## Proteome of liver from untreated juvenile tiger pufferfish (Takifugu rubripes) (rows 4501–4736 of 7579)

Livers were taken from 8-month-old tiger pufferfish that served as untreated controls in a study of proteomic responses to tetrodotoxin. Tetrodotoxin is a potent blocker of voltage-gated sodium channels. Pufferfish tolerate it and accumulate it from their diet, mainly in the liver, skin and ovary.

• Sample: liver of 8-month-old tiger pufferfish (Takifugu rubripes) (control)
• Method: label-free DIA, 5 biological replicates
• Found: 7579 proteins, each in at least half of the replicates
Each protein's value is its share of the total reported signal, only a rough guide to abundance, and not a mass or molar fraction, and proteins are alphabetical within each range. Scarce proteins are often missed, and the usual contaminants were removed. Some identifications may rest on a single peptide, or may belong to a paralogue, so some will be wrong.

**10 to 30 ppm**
• A0A3B5K518 1-acylglycerol-3-phosphate O-acyltransferase 9, like
• A0A3B5K931 Pleckstrin
• A0A3B5KD06 C-type lectin domain-containing protein
• A0A3B5KE93 Si:dkey-243k1.3
• A0A3B5KQK2 Palmitoyl-protein thioesterase 2
• A0A674MB37 ATP-dependent helicase ATRX
• A0A674MBI5 Kinesin light chain
• A0A674MDD5 poly(ADP-ribose) glycohydrolase
• A0A674MQZ7 Alkaline phosphatase
• A0A674MRF2 calcium/calmodulin-dependent protein kinase
• A0A674MRJ0 poly(A)-specific ribonuclease
• A0A674MTR4 CCR4-NOT transcription complex, subunit 3b
• A0A674MXK8 Leucine rich repeat (in FLII) interacting protein 1a
• A0A674N3R9 Ig-like domain-containing protein
• A0A674N5V1 protein-tyrosine-phosphatase
• A0A674N6G6 Interferon-induced GTP-binding protein Mx
• A0A674N7T1 E3 ubiquitin-protein ligase MARCHF5
• A0A674NIP5 Serine/threonine-protein phosphatase 4 regulatory subunit 3
• A0A674NQY3 Phosphatidylinositol 5-phosphate 4-kinase type-2 gamma
• A0A674NS37 Golgi apparatus membrane protein TVP23 homolog
• Abcg2 ATP-binding cassette transporter Abcg2 variant2 [A0A674MJN8]
• ABR ABR activator of RhoGEF and GTPase [A0A3B5K6Q2]
• ahr2b Aryl hydrocarbon receptor 2B [A0A674MEN0]
• alg1 Beta-1,4-mannosyltransferase [A0A674P8B8]
• ARID1A AT-rich interactive domain-containing protein 1A-like [A0A674MR19]
• arl2bp ADP-ribosylation factor-like protein 2-binding protein [A0A3B5KEG2]
• arl6ip1 ADP ribosylation factor like GTPase 6 interacting protein 1 [H2S7H7]
• BIRC6 Baculoviral IAP repeat containing 6 [H2RW12]
• bola2b BolA family member 2B [A0A674MT95]
• c9h12orf4 Chromosome 9 C12orf4 homolog [A0A3B5JZ14]
• cab39 Calcium binding protein 39 [A0A3B5KHV2]
• creg1 Cellular repressor of E1A-stimulated genes 1 [H2S5I9]
• dhx35 RNA helicase [A0A3B5KEU0]
• edc3 Enhancer of mRNA-decapping protein 3 [H2V3H2]
• enpp5 Ectonucleotide pyrophosphatase/phosphodiesterase family member 5 [H2RMA5]
• exd3 Exonuclease 3'-5' domain containing 3 [H2TM79]
• fam107b Family with sequence similarity 107 member B [A0A3B5JY95]
• fam234a Family with sequence similarity 234 member A [H2UXY0]
• fam50a Family with sequence similarity 50 member A [A0A674MHA4]
• GALNT12 Polypeptide N-acetylgalactosaminyltransferase [H2TWH4]
• GATB Glutamyl-tRNA(Gln) amidotransferase subunit B, mitochondrial [A0A674PF57]
• gemin4 Gem nuclear organelle associated protein 4 [H2TQV5]
• glce heparosan-N-sulfate-glucuronate 5-epimerase [A0A3B5KTY5]
• gpkow G-patch domain and KOW motifs-containing protein [A0A674PAW9]
• GTF2F2 General transcription factor IIF subunit 2 [A0A3B5JUK5]
• H2RPM1 OCIA domain-containing protein 1
• H2UDS9 RNA binding motif protein 12B
• H2V5E9 Small ribosomal subunit protein uS12m
• ints10 Integrator complex subunit 10 [A0A674MKZ6]
• ipmk Kinase [A0A3B5KP21]
• lig4 DNA ligase [H2TKB5]
• lnpkb Endoplasmic reticulum junction formation protein lunapark-B [Q1KKR9]
• LOC101062022 dihydrofolate reductase [H2S6U1]
• LOC101062342 Aftiphilin-like [A0A3B5KFF8]
• LOC101062999 choline-phosphate cytidylyltransferase [A0A674MBH7]
• LOC101064143 Lamin L3 [A0A674MVQ0]
• LOC101064355 Spindlin-Z-like [A0A3B5K855]
• LOC101065168 UPF0415 protein C7orf25 homolog [A0A674NTS2]
• LOC101065962 GID complex subunit 8 homolog b (S. cerevisiae) [A0A3B5KI23]
• LOC101066709 Alpha-endosulfine [H2RNT0]
• LOC101068543 Protein polybromo-1-like [H2SK65]
• LOC101069042 Platelet endothelial cell adhesion molecule-like [H2TCX4]
• LOC101071762 Zgc:110626 [H2SF87]
• LOC101072610 Transporter [A0A674MMH0]
• LOC101072783 Ras-related protein Rab-4 [A0A674N3G2]
• LOC101073267 Selenoprotein T [A0A674MGN9]
• LOC101075740 Rapunzel [A0A3B5K6L7]
• LOC101076299 RNA-binding motif, single-stranded-interacting protein 2-like [A0A674MSB5]
• LOC101078539 Beta,beta-carotene 15,15'-dioxygenase-like [H2SAB8]
• LOC101078643 Ubiquinol-cytochrome-c reductase complex assembly factor 3 [A0A674ML01]
• LOC101079252 AP complex subunit sigma [A0A674PE21]
• LOC101079462 Phosphotransferase [A0A674MGH0]
• LOC105416260 Deoxynucleoside triphosphate triphosphohydrolase SAMHD1 [H2S1R4]
• ly75 Lymphocyte antigen 75 [H2V430]
• lypla1 Acyl-protein thioesterase 1 [H2T0D9]
• lyrm7 Complex III assembly factor LYRM7 [A0A3B5KQE1]
• MAN2B2 Alpha-mannosidase [A0A3B5K5R6]
• memo1 Protein MEMO1 [A0A674MA87]
• mfap1 Microfibril associated protein 1 [A0A674MZC4]
• mindy3 Ubiquitin carboxyl-terminal hydrolase MINDY [A0A674MT42]
• mrps10 Small ribosomal subunit protein uS10m [H2TC03]
• mrps11 Mitochondrial ribosomal protein S11 [A0A3B5K2A3]
• ncf1 Neutrophil cytosolic factor 1 [A0A674MFJ3]
• nckap1 Nck-associated protein 1 [A0A3B5K241]
• NFIB Nuclear factor 1 [A0A674MAB4]
• nle1 Notchless protein homolog 1 [H2RTF9]
• NUP62 Nucleoporin 62 [A0A3B5K5D7]
• PAN2 PAN2-PAN3 deadenylation complex catalytic subunit PAN2 [H2UHN6]
• PCBD2 4a-hydroxytetrahydrobiopterin dehydratase [A0A674MAW7]
• PCYOX1L Prenylcysteine oxidase 1 like [H2UCP5]
• pdf Peptide deformylase [A0A3B5K5L7]
• phka1 Phosphorylase b kinase regulatory subunit [H2SYZ9]
• pigr Ig-like domain-containing protein [A0A674NSU5]
• pigu Phosphatidylinositol glycan anchor biosynthesis class U [H2SYM7]
• PKN1 protein kinase C [A0A674MFL7]
• ppm1f Protein phosphatase, Mg2+/Mn2+ dependent 1F [H2SC72]
• PPP1CC Serine/threonine-protein phosphatase [A0A674NGM7]
• PTPN3 protein-tyrosine-phosphatase [H2TCJ0]
• rab12 RAB12, member RAS oncogene family [A0A3B5JXJ2]
• rab22a RAB22A, member RAS oncogene family [H2VCU3]
• sap30bp SAP30 binding protein [H2SMU5]
• scpep1 Carboxypeptidase [H2TRP7]
• sec22a SEC22 homolog A, vesicle trafficking protein [H2UHI8]
• slc35a3 UDP-N-acetylglucosamine transporter [H2V8V2]
• SLC6A2 Transporter [A0A674N9T8]
• slirp SRA stem-loop interacting RNA binding protein [A0A3B5KIC4]
• SPNS2 Sphingolipid transporter 2 [A0A674MP58]
• SSH3 [A0A674MDR0]
• tapbpl TAP binding protein like [H2SH86]
• TARBP2 RISC-loading complex subunit TARBP2 [A0A674MXP8]
• tdrd3 Survival of motor neuron-related-splicing factor 30 [A0A674PMD4]
• tfr2 Transferrin receptor 2 [H2S8A3]
• timm29 Translocase of inner mitochondrial membrane 29 [H2U6U2]
• TPM2 Tropomyosin beta chain [A0A674NT09]
• ttc1 Tetratricopeptide repeat domain 1 [A0A3B5JYP7]
• ttc27 Tetratricopeptide repeat protein 27 [A0A674MQG0]
• UCKL1 Uridine-cytidine kinase [A0A674MCY6]
• vps13a Vacuolar protein sorting 13 homolog A [H2RYT7]
• vps33a Vacuolar protein sorting-associated protein 33A [A0A674MPA8]
• Wap65 Hemopexin [Q75UL9]
• wbp4 WW domain binding protein 4 [A0A674PQG0]
• wu:fi04e12 Desmoplakin b [H2SGU8]
• yipf5 Protein YIPF [H2SS94]

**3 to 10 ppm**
• A0A3B5K7M4 Ig-like domain-containing protein
• A0A3B5KB50 Negative elongation factor complex member B
• A0A3B5KH37 Uncharacterized protein
• A0A3B5KHU3 Zmp:0000000624
• A0A3B5KI66 Replication factor A protein 2
• A0A3B5KRJ4 glutaminase
• A0A674M9S1 PATJ crumbs cell polarity complex component
• A0A674ME17 Transcription initiation factor IIA gamma chain
• A0A674MK56 Septin
• A0A674MM76 Protein phosphatase, Mg2+/Mn2+ dependent, 1Ba
• A0A674N130 glutathione transferase
• A0A674NA09 RNA binding motif protein 14a
• A0A674NAG5 Small ubiquitin-related modifier
• A0A674NLP7 DnaJ (Hsp40) homolog, subfamily C, member 7
• A0A674NTC6 NFKB activating protein
• A0A674NZS0 Matrix metallopeptidase 14a (membrane-inserted)
• A0A674P9C4 PDX1 C-terminal inhibiting factor 1
• A0A674PEV8 60S ribosomal export protein NMD3
• amdhd2 N-acetylglucosamine-6-phosphate deacetylase [A0A674MAY9]
• AMFR Autocrine motility factor receptor a [A0A674MSU6]
• AMPD3 AMP deaminase [H2TLJ3]
• apoA-IV1 Apolipoprotein A-IV1 [Q5KSU4]
• arfgap1 ADP ribosylation factor GTPase activating protein 1 [A0A3B5K6B6]
• ascc1 Activating signal cointegrator 1 complex subunit 1 [H2U4H3]
• bnip2 BCL2 interacting protein 2 [A0A674N637]
• clu Clusterin [H2RX71]
• cnnm4 Metal transporter [H2UV60]
• cnot8 poly(A)-specific ribonuclease [H2RLB5]
• COQ10A Coenzyme Q-binding protein COQ10 homolog A, mitochondrial [H2UQ54]
• cpn1 Carboxypeptidase N subunit 1 [A0A674P4T0]
• ctdnep1a protein-serine/threonine phosphatase [H2TWB0]
• dcaf11 DDB1- and CUL4-associated factor 11 [A0A3B5KLL0]
• DGKA Diacylglycerol kinase [A0A6D2XGU2]
• dnajc10 DnaJ homolog subfamily C member 10 [A0A674NA81]
• FBXL20 F-box and leucine rich repeat protein 20 [A0A3B5KGD7]
• FHIT Bis(5'-adenosyl)-triphosphatase [A0A3B5KBC6]
• fip1l1b Pre-mRNA 3'-end-processing factor FIP1 [H2RTS7]
• gabarap GABA type A receptor-associated protein [A0A3B5KAT1]
• H2SD20 RING-type E3 ubiquitin transferase
• H2V6T8 Ig-like domain-containing protein
• hddc3 Guanosine-3',5'-bis(diphosphate) 3'-pyrophosphohydrolase MESH1 [A0A3B5KLG0]
• heatr6 HEAT repeat-containing protein 6 [A0A674NRE8]
• IDUA Alpha-L-iduronidase [H2TMH4]
• ISYNA1 inositol-3-phosphate synthase [A0A3B5K0L0]
• ITFG1 Integrin alpha FG-GAP repeat containing 1 [A0A674N5R5]
• kin Kin17 DNA and RNA binding protein [A0A3B5KL30]
• lclat1 Lysocardiolipin acyltransferase 1 [A0A3B5JVL8]
• lhpp Phospholysine phosphohistidine inorganic pyrophosphate phosphatase [H2TK63]
• LOC101064354 Transducin-like enhancer protein 4 [A0A674M9F6]
• LOC101064470 Protein eva-1 homolog B-like [H2TSJ2]
• LOC101064782 Polyribonucleotide 5'-hydroxyl-kinase Clp1 [H2U4P2]
• LOC101065520 Serpin H1-like [H2SFI2]
• LOC101066388 rhomboid protease [A0A674MI63]
• LOC101066439 Endothelial cell-selective adhesion molecule [A0A3B5KF13]
• LOC101067694 Endoplasmic reticulum-Golgi intermediate compartment protein [A0A3B5JZF7]
• LOC101068336 Probable RNA polymerase II nuclear localization protein SLC7A6OS [A0A674MCY5]
• LOC101069067 Biogenesis of lysosome-related organelles complex 1 subunit 4-like [H2ULP2]
• LOC101069156 Sodium-dependent multivitamin transporter-like [A0A3B5KHR9]
• LOC101070562 Pleckstrin homology domain-containing family O member 2-like [A0A674MFX1]
• LOC101071684 WD repeat-containing protein 26 [A0A674MJ43]
• LOC101073235 Mannose-P-dolichol utilization defect 1a [A0A674NS49]
• LOC101074969 Macrophage mannose receptor 1-like [A0A674MG98]
• LOC101075371 Protein FAM8A1-like [A0A3B5KHV1]
• LOC101075417 Ig-like domain-containing protein [H2SAD7]
• LOC101076009 DnaJ homolog subfamily C member 25 [A0A674MA50]
• LOC101077847 Protein HEXIM-like [A0A3B5KJ09]
• LOC101077988 proteasome endopeptidase complex [H2S845]
• LOC101078677 Tripartite motif-containing protein 16-like [A0A3B5KHD7]
• LOC101078762 Phosphatidylserine synthase [H2UJR9]
• LOC101079023 THAP domain containing 12a [H2SK07]
• LOC101079329 Transmembrane protein 53 [A0A3B5KNE7]
• LOC101079366 Membrane-spanning 4-domains subfamily A member 12-like [A0A3B5KQ22]
• LOC105416637 Si:dkey-122a22.2 [H2TBF1]
• mecp2 Methyl-CpG binding protein 2 [A0A674N7C8]
• mier1 MIER1 transcriptional regulator [H2TXB7]
• mob3a MOB kinase activator 3A [H2SQ41]
• mphosph6 M-phase phosphoprotein 6 [A0A674N218]
• mrpl35 Large ribosomal subunit protein bL35m [A0A3B5K9D8]
• mrps14 Mitochondrial ribosomal protein S14 [A0A674NFQ5]
• mtr Methionine synthase [A0A674NQG4]
• myd88 Myeloid differentiation primary response protein MyD88 [A8QMS7]
• NCKIPSD NCK interacting protein with SH3 domain [A0A674N4S6]
• oxnad1 Oxidoreductase NAD-binding domain-containing protein 1 [A0A674NQR0]
• oxsr1 Serine/threonine-protein kinase OSR1 [A0A674MHE9]
• PAN3 PAN2-PAN3 deadenylation complex subunit PAN3 [A0A674MZK2]
• PDCL3 Phosducin like 3 [H2UNB6]
• PDK3 Protein-serine/threonine kinase [A0A3B5JVX5]
• pex5 Peroxisomal targeting signal 1 receptor [A0A3B5KDD0]
• pfdn6 Prefoldin subunit 6 [H2SAQ1]
• phkg2 phosphorylase kinase [H2UTA4]
• PIGO GPI ethanolamine phosphate transferase 3 [A0A674NG90]
• pla2g6 phospholipase A2 [A0A3B5JY67]
• polr2f DNA-directed RNA polymerases I, II, and III subunit RPABC2 [A0A3B5KPZ4]
• POLR3B DNA-directed RNA polymerase subunit beta [H2TAU9]
• ppil2 Peptidylprolyl isomerase like 2 [A0A674MB43]
• ppp1r10 Serine/threonine-protein phosphatase 1 regulatory subunit 10 [H2UI55]
• psmd10 Proteasome 26S subunit, non-ATPase 10 [A0A3B5K353]
• pus10 tRNA pseudouridine(55) synthase [H2S1W0]
• rap2b small monomeric GTPase [H2UFE4]
• rars2 arginine--tRNA ligase [A0A674NY85]
• RBM15 RNA binding motif protein 15 [H2S341]
• RBM33 RNA binding motif protein 33 [A0A3B5K6P8]
• rpa3 Replication protein A3 [A0A3B5KKW9]
• sap130 Sin3A associated protein 130 [H2RMZ3]
• SLC39A11 Zinc transporter ZIP11 [A0A3B5K362]
• stau2 Double-stranded RNA-binding protein Staufen homolog 2 [A0A674MB14]
• sumf2 Sulfatase modifying factor 2 [A0A3B5JXY9]
• SYNRG Synergin gamma [A0A674MBL2]
• TMEM19 Transmembrane protein 19 [H2SWZ1]
• utp25 U3 small nucleolar RNA-associated protein 25 homolog [A0A674MBR7]
• wdr45 WD repeat domain phosphoinositide-interacting protein 4 [A0A674P4C3]
• WHAMM WASP homolog associated with actin, golgi membranes and microtubules [H2V3N1]
• yipf3 Protein YIPF3 [H2S754]